**Homo sapiens Putative ATP-dependent DNA helicase DDX12 (DDX12P)**

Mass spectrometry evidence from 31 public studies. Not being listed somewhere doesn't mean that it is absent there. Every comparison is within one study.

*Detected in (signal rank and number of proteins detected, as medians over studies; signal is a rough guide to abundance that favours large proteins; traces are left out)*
SU.86.86 cells [no. 3100 of 7900 (1 study)]
embryoid bodies [no. 3400 of 9500 (1 study)]
UM-UC-3 cells [no. 2900 of 5200 (1 study)]
2-cell embryo [no. 3500 of 6100 (1 study)]
KYSE-270 cells [no. 4100 of 8300 (1 study)]
Jurkat cells [no. 4200 of 8400 (2 studies, 3000 to 5500)]
HEK293 cells [no. 4300 of 7700 (4 studies, 3600 to 7600)]
D283 Med cells [no. 4900 of 9600 (1 study)]
THP-1 cells [no. 4200 of 7100 (1 study)]
HCT116 cells [no. 4800 of 9100 (2 studies, 4600 to 5100)]
EBC-1 cells [no. 4400 of 7100 (1 study)]
germinal vesicle oocytes [no. 4000 of 6000 (1 study)]
SW620 cells [no. 4400 of 7200 (1 study)]
induced pluripotent stem cells [no. 4700 of 7500 (2 studies, 4700 to 4800)]
HEK293T cells [no. 5000 of 7800 (3 studies, 520 to 5500)]
RKO cells [no. 4800 of 7000 (1 study)]
HT-29 cells [no. 5000 of 7500 (1 study)]
lymphoma cell lines [no. 5900 of 9100 (1 study)]
LS180 cells [no. 6900 of 11000 (1 study)]
MDA-MB-468 cells [no. 7400 of 11000 (1 study)]

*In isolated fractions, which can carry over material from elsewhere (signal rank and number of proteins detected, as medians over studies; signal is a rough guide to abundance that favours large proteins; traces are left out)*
NCI-H358 cells in decellularized lung scaffold, extracellular matrix extract (Homo sapiens with Rattus norvegicus) [no. 240 of 3000 (1 study)]

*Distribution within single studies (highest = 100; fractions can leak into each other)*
SU.86.86 cells 100, KYSE-270 cells 51, COR-L24 cells 5
PANC-1 cells 100, MIA PaCa-2 cells 1, AsPC-1 cells 1

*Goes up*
PTGES3 CRISPRi knockdown vs control sgRNA, in human 22Rv1 prostate cancer cells expressing CRISPRi: 1.5× (n=3)
erdafitinib-resistant vs parental, in human JMSU1 bladder cancer cells: 1.7× (n=3)
imatinib-resistant ImR vs parental K562, both drug-free, in human K562 chronic myeloid leukemia cells and their imatinib-resistant derivative ImR: 1.4× (n=4)
CD44 siRNA knockdown vs control, in human MDA-MB-468 breast cancer cells: 1.3× (n=3)

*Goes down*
Torin plus CK2 inhibitor vs Torin alone, in cultured human cells (FamC set): 1.3× (n=4)
PHD2 and GSTP1 double knockout vs control, in human HT29 colorectal cancer cells: 2.5× (n=3)
10 µM DUBTAC A1 (48 h) vs DMSO, in human Huh7 cells: 1.6× (n=3)
day 60 vs day 5 of maturation, wild type, in human iPSC-derived cardiomyocytes: 8.2× (n=3)
palbociclib (24 h) vs DMSO, in human MM.1S multiple myeloma cells: 1.6× (n=2)
YKL-06-102 (24 h) vs DMSO, in human MM.1S multiple myeloma cells: 1.7× (n=2)
acidic pH 6.4 vs pH 7.4, both in hypoxia, in human SW1222 colorectal cancer cells: 2.5× (n=3)
Pladienolide B (1.5 nM, 48 h) vs untreated, in human SW620 colorectal adenocarcinoma cells: 1.4× (n=3)

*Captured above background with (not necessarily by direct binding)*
biotinylated glycoproteins vs non-biotinylated background, TECPR2 mutant cells, in cell surface of human 293T cells: quantified only in MUT surface (n=4)
wild-type envelope pull-down vs control pull-down, in anti-FLAG pull-downs from human Huh7 cells expressing FLAG-tagged dengue virus envelope protein: quantified only in Huh7 WT E (n=3)
E273T envelope pull-down vs control pull-down, in anti-FLAG pull-downs from human Huh7 cells expressing FLAG-tagged dengue virus envelope protein: quantified only in Huh7 E273T (n=3)